## CTHT_0012580 (Putative wiskott-aldrich syndrome protein), Chaetomium thermophilum [G0S173]

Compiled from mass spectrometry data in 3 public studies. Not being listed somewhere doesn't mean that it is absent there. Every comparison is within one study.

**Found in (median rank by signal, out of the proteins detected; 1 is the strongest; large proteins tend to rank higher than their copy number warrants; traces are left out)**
• mycelium  #1200 of 3700 (1 study)
• cultured cells  #2700 of 5000 (1 study)

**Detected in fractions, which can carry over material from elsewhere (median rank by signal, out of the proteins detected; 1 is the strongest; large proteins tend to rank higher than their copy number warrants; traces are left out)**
• cultured cells, high-molecular-weight SEC fractions  #700 of 3000 (1 study)